## NAE 17:0

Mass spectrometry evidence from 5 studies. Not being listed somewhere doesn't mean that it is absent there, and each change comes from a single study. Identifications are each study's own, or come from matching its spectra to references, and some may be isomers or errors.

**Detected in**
cultured cells (Trypanosoma brucei brucei) — 2 studies
brown adipose tissue (Mus musculus) — 1 study
kidney (Mus musculus) — 1 study
skeletal muscle (Mus musculus) — 1 study
white adipose tissue (Mus musculus) — 1 study
lung (Mus musculus) — 1 study
blood plasma (Rattus norvegicus) — 1 study
hippocampus (Rattus norvegicus) — 1 study
gastrocnemius muscle (Rattus norvegicus) — 1 study
heart (Rattus norvegicus) — 1 study
lung (Rattus norvegicus) — 1 study
liver (Rattus norvegicus) — 1 study

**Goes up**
cultured bloodstream-form Trypanosoma brucei brucei strain 427 cells | MMV688796 (0.5 µM, 5 h) vs DMSO | 3.1-fold (n=3)
cultured bloodstream-form Trypanosoma brucei brucei strain 427 cells | MMV688958 (0.5 µM, 5 h) vs DMSO | 2.4-fold (n=4)